## PADG_02888, 60S ribosomal protein L6, Paracoccidioides brasiliensis

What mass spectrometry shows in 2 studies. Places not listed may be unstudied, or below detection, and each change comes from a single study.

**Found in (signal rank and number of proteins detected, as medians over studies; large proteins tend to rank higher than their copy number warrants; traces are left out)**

* yeast cells  rank 290 of 1200 (1 study)
* cultured cells  rank 520 of 1800 (1 study)

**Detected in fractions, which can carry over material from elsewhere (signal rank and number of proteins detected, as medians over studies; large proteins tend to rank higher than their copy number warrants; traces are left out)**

* cultured cells, extracellular vesicles  rank 100 of 660 (1 study)